## ATP1A2 Sodium/potassium-transporting ATPase subunit alpha, Macaca mulatta [A0A1D5R1L9]

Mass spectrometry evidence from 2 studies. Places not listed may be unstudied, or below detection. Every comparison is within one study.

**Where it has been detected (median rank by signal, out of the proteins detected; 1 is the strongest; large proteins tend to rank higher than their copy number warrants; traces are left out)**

- superior temporal gyrus [#6 of 6000 (1 study)]
- hypothalamus [#9 of 6100 (1 study)]
- frontal pole [#11 of 6000 (1 study)]
- hippocampus [#11 of 5800 (1 study)]
- supramarginal gyrus [#12 of 6200 (1 study)]
- duodenum [#100 of 5900 (1 study)]
- pituitary gland [#120 of 7200 (1 study)]
- cecum [#160 of 6500 (1 study)]
- ileocecum [#160 of 5300 (1 study)]
- thyroid gland [#180 of 5000 (1 study)]
- stomach [#230 of 6600 (1 study)]
- adrenal gland [#300 of 7100 (1 study)]
- facial skin [#210 of 3400 (1 study)]
- fallopian tube [#320 of 6400 (1 study)]
- aortic arch [#350 of 4800 (1 study)]
- carotid artery [#350 of 4500 (1 study)]
- ovary [#420 of 4400 (1 study)]
- skin of back [#530 of 5300 (1 study)]
- uterus [#580 of 4800 (1 study)]
- skeletal muscle [#400 of 2000 (1 study)]
- femoral vein [#590 of 3300 (1 study)]
- femoral artery [#740 of 3500 (1 study)]
- seminal plasma [#830 of 1600 (1 study)]